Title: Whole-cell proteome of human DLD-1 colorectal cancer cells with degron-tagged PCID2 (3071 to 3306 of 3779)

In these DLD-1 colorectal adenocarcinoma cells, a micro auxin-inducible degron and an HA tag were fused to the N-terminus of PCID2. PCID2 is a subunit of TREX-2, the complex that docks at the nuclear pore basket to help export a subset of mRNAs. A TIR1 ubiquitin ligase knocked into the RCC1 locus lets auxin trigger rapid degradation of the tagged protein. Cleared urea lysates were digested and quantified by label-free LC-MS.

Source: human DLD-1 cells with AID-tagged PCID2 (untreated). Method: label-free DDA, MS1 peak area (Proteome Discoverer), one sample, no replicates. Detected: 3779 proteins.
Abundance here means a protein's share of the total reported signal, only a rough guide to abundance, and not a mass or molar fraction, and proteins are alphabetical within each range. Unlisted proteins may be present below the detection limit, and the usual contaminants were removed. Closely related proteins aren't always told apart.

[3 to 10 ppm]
Gene name	Protein
AACS	Acetoacetyl-CoA synthetase
ABI2	Abl interactor 2
ABLIM1	Actin-binding LIM protein 1
ACTR10	Actin-related protein 10
ACTR5	Actin-related protein 5
ADAM15	Disintegrin and metalloproteinase domain-containing protein 15
ALDH1L1	Cytosolic 10-formyltetrahydrofolate dehydrogenase
AMFR	E3 ubiquitin-protein ligase AMFR
AMPD2	AMP deaminase 2
ANKMY2	Ankyrin repeat and MYND domain-containing protein 2
ARHGAP17	Rho GTPase-activating protein 17
ARHGAP35	Rho GTPase-activating protein 35
ARIH1	E3 ubiquitin-protein ligase ARIH1
ARMCX3	Armadillo repeat-containing X-linked protein 3
ASF1B	Histone chaperone ASF1B
ATG16L1	Autophagy-related protein 16-1
ATP6V1D	V-type proton ATPase subunit D
AURKB	Aurora kinase B
BCKDHA	2-oxoisovalerate dehydrogenase subunit alpha, mitochondrial
BCL10	B-cell lymphoma/leukemia 10
C19orf25	UPF0449 protein C19orf25
C1orf122	Uncharacterized protein C1orf122
CAMLG	Guided entry of tail-anchored proteins factor CAMLG
CANT1	Soluble calcium-activated nucleotidase 1
CAP2	Adenylyl cyclase-associated protein 2
CAPG	Macrophage-capping protein
CARS2	Probable cysteine--tRNA ligase, mitochondrial
CD180	CD180 antigen
CDC42BPG	Serine/threonine-protein kinase MRCK gamma
CDK2AP1	Cyclin-dependent kinase 2-associated protein 1
CEP131	Centrosomal protein of 131 kDa
CHML	Rab proteins geranylgeranyltransferase component A 2
CNNM3	Metal transporter CNNM3
COMMD3	COMM domain-containing protein 3
COX11	Cytochrome c oxidase assembly protein COX11, mitochondrial
CPPED1	Serine/threonine-protein phosphatase CPPED1
CPSF4	Cleavage and polyadenylation specificity factor subunit 4
CSNK1D	Casein kinase I isoform delta
CTPS2	CTP synthase 2
CYCS	Cytochrome c
DCAF1	DDB1- and CUL4-associated factor 1
DCAF16	DDB1- and CUL4-associated factor 16
DCAKD	Dephospho-CoA kinase domain-containing protein
DDAH2	Putative hydrolase DDAH2
DERA	Deoxyribose-phosphate aldolase
DHX30	ATP-dependent RNA helicase DHX30
DHX38	Pre-mRNA-splicing factor ATP-dependent RNA helicase PRP16
DICER1	Endoribonuclease Dicer
DLG3	Disks large homolog 3
DPH2	2-(3-amino-3-carboxypropyl)histidine synthase subunit 2
DSN1	Kinetochore-associated protein DSN1 homolog
DTD1	D-aminoacyl-tRNA deacylase 1
EARS2	Nondiscriminating glutamyl-tRNA synthetase EARS2, mitochondrial
EHMT1	Histone-lysine N-methyltransferase EHMT1
EIF4E2	Eukaryotic translation initiation factor 4E type 2
ELF1	ETS-related transcription factor Elf-1
ELP3	Elongator complex protein 3
ENDOG	Endonuclease G, mitochondrial
ENO2	Gamma-enolase
ENPP4	Bis(5'-adenosyl)-triphosphatase ENPP4
EPHA5	Ephrin type-A receptor 5
EPS8	Epidermal growth factor receptor kinase substrate 8
EPS8L1	Epidermal growth factor receptor kinase substrate 8-like protein 1
ERCC2	General transcription and DNA repair factor IIH helicase subunit XPD
EXOC2	Exocyst complex component 2
EXOC6B	Exocyst complex component 6B
EYA3	Protein phosphatase EYA3
FLYWCH2	FLYWCH family member 2
FNBP4	Formin-binding protein 4
FNDC3B	Fibronectin type III domain-containing protein 3B
FNTA	Protein farnesyltransferase/geranylgeranyltransferase type-1 subunit alpha
FOXK1	Forkhead box protein K1
FOXRED1	FAD-dependent oxidoreductase domain-containing protein 1
GABPA	GA-binding protein alpha chain
GEMIN2	Gem-associated protein 2
GNAQ	Guanine nucleotide-binding protein G(q) subunit alpha
GNL2	Nucleolar GTP-binding protein 2
GOLT1B	Vesicle transport protein GOT1B
GPHN	Gephyrin
GTF3C3	General transcription factor 3C polypeptide 3
HEATR3	HEAT repeat-containing protein 3
HECTD3	E3 ubiquitin-protein ligase HECTD3
HOOK3	Protein Hook homolog 3
IL6ST	Interleukin-6 receptor subunit beta
IRF2BP2	Interferon regulatory factor 2-binding protein 2
IRF2BPL	Probable E3 ubiquitin-protein ligase IRF2BPL
ITPK1	Inositol-tetrakisphosphate 1-kinase
ITPRID2	Protein ITPRID2
KAT7	Histone acetyltransferase KAT7
KDM2A	Lysine-specific demethylase 2A
KIAA1217	Sickle tail protein homolog
KIAA2013	Uncharacterized protein KIAA2013
KIF1B	Kinesin-like protein KIF1B
KIF23	Kinesin-like protein KIF23
KLF5	Krueppel-like factor 5
LAMB3	Laminin subunit beta-3
LANCL2	LanC-like protein 2
LGALSL	Galectin-related protein
LIMCH1	LIM and calponin homology domains-containing protein 1
LLGL1	Lethal(2) giant larvae protein homolog 1
LMF2	Lipase maturation factor 2
LRRC42	Leucine-rich repeat-containing protein 42
LRWD1	Leucine-rich repeat and WD repeat-containing protein 1
LYN	Tyrosine-protein kinase Lyn
MACF1	Microtubule-actin cross-linking factor 1, isoforms 1/2/3/4/5
MAP3K20	Mitogen-activated protein kinase kinase kinase 20
MAX	Protein max
MB21D2	Nucleotidyltransferase MB21D2
MCRIP1	Mapk-regulated corepressor-interacting protein 1
MED1	Mediator of RNA polymerase II transcription subunit 1
MED24	Mediator of RNA polymerase II transcription subunit 24
MED29	Mediator of RNA polymerase II transcription subunit 29
MEN1	Menin
MET	Hepatocyte growth factor receptor
METTL15	12S rRNA N(4)-cytidine methyltransferase METTL15
MKLN1	Muskelin
MRPL52	Large ribosomal subunit protein mL52
MSMO1	Methylsterol monooxygenase 1
MST1R	Macrophage-stimulating protein receptor
MT1X	Metallothionein-1X
MTA3	Metastasis-associated protein MTA3
MTARC1	Mitochondrial amidoxime-reducing component 1
MTR	Methionine synthase
MYO5B	Unconventional myosin-Vb
NADK2	NAD kinase 2, mitochondrial
NFATC2IP	NFATC2-interacting protein
NOL7	U3 small nucleolar RNA-associated protein NOL7
NOL8	Nucleolar protein 8
NQO2	Ribosyldihydronicotinamide dehydrogenase [quinone]
NUP54	Nucleoporin p54
NVL	Nuclear valosin-containing protein-like
OAS3	2'-5'-oligoadenylate synthase 3
ORC2	Origin recognition complex subunit 2
OSBPL11	Oxysterol-binding protein-related protein 11
OXA1L	Mitochondrial inner membrane protein OXA1L
PAPOLA	Poly(A) polymerase alpha
PATL1	Protein PAT1 homolog 1
PCID2	PCI domain-containing protein 2
PCP4	Calmodulin regulator protein PCP4
PEPD	Xaa-Pro dipeptidase
POGLUT1	Protein O-glucosyltransferase 1
POLR1F	DNA-directed RNA polymerase I subunit RPA43
POP1	Ribonucleases P/MRP protein subunit POP1
PRAG1	Inactive tyrosine-protein kinase PRAG1
PRCC	Proline-rich protein PRCC
PRPF3	U4/U6 small nuclear ribonucleoprotein Prp3
PRPSAP1	Phosphoribosyl pyrophosphate synthase-associated protein 1
PRR3	Proline-rich protein 3
PRRC2A	Protein PRRC2A
PSME3IP1	PSME3-interacting protein
PTPMT1	Phosphatidylglycerophosphatase and protein-tyrosine phosphatase 1
PTPN2	Tyrosine-protein phosphatase non-receptor type 2
RAD18	E3 ubiquitin-protein ligase RAD18
RB1	Retinoblastoma-associated protein
REPIN1	DNA-binding protein REPIN1
RETSAT	All-trans-retinol 13,14-reductase
RIOX1	Ribosomal oxygenase 1
RPL26L1	Ribosomal protein uL24-like
RUFY1	RUN and FYVE domain-containing protein 1
RWDD4	RWD domain-containing protein 4
SAAL1	Protein SAAL1
SDAD1	Protein SDA1 homolog
SDSL	Serine dehydratase-like
SH2D4A	SH2 domain-containing protein 4A
SIRT1	NAD-dependent protein deacetylase sirtuin-1
SLAIN2	SLAIN motif-containing protein 2
SLBP	Histone RNA hairpin-binding protein
SLC35B2	Adenosine 3'-phospho 5'-phosphosulfate transporter 1
SLC4A1AP	Kanadaptin
SMARCA4	SWI/SNF-related matrix-associated actin-dependent regulator of chromatin subfamily A member 4
SNRPG	Small nuclear ribonucleoprotein G
SNX4	Sorting nexin-4
SORL1	Sortilin-related receptor
SPC24	Kinetochore protein Spc24
SPG7	Mitochondrial inner membrane m-AAA protease component paraplegin
SRA1	Steroid receptor RNA activator 1
SREK1	Splicing regulatory glutamine/lysine-rich protein 1
STRN	Striatin
STRN4	Striatin-4
STX3	Syntaxin-3
SUGP1	SURP and G-patch domain-containing protein 1
SYTL2	Synaptotagmin-like protein 2
TACC2	Transforming acidic coiled-coil-containing protein 2
TAF6	Transcription initiation factor TFIID subunit 6
TAMM41	Phosphatidate cytidylyltransferase, mitochondrial
TBX3	T-box transcription factor TBX3
TCAF1	TRPM8 channel-associated factor 1
TDP2	Tyrosyl-DNA phosphodiesterase 2
TFAP4	Transcription factor AP-4
THBS1	Thrombospondin-1
TM9SF1	Transmembrane 9 superfamily member 1
TMED5	Transmembrane emp24 domain-containing protein 5
TMEM126A	Transmembrane protein 126A
TMEM209	Transmembrane protein 209
TREX1	Three-prime repair exonuclease 1
TRIM24	Transcription intermediary factor 1-alpha
TRIM26	Tripartite motif-containing protein 26
TRIM4	E3 ubiquitin-protein ligase TRIM4
TRIM56	E3 ubiquitin-protein ligase TRIM56
TRIOBP	TRIO and F-actin-binding protein
TRIP12	E3 ubiquitin-protein ligase TRIP12
TTC27	Tetratricopeptide repeat protein 27
TUBGCP2	Gamma-tubulin complex component 2
TXLNG	Gamma-taxilin
TYSND1	Peroxisomal leader peptide-processing protease
UAP1	UDP-N-acetylhexosamine pyrophosphorylase
UBE2A	Ubiquitin-conjugating enzyme E2 A
UBE2C	Ubiquitin-conjugating enzyme E2 C
UBE2D1	Ubiquitin-conjugating enzyme E2 D1
UBE3C	Ubiquitin-protein ligase E3C
UBE4B	Ubiquitin conjugation factor E4 B
UBQLN1	Ubiquilin-1
UBQLN4	Ubiquilin-4
UBR5	E3 ubiquitin-protein ligase UBR5
UBR7	Putative E3 ubiquitin-protein ligase UBR7
UBXN6	UBX domain-containing protein 6
URI1	Unconventional prefoldin RPB5 interactor 1
USF2	Upstream stimulatory factor 2
USP13	Ubiquitin carboxyl-terminal hydrolase 13
VAC14	Protein VAC14 homolog
VEZT	Vezatin
VPS33A	Vacuolar protein sorting-associated protein 33A
VPS36	Vacuolar protein-sorting-associated protein 36
VTI1A	Vesicle transport through interaction with t-SNAREs homolog 1A
WBP4	WW domain-binding protein 4
WDR48	WD repeat-containing protein 48
WDR89	WD repeat-containing protein 89
YIF1B	Protein YIF1B
ZBTB7A	Zinc finger and BTB domain-containing protein 7A
ZC3HAV1L	Zinc finger CCCH-type antiviral protein 1-like
ZC3HC1	Zinc finger C3HC-type protein 1
ZFYVE19	Abscission/NoCut checkpoint regulator
ZMYM2	Zinc finger MYM-type protein 2
ZNF330	Zinc finger protein 330
ZNF593	Zinc finger protein 593
ZNF598	E3 ubiquitin-protein ligase ZNF598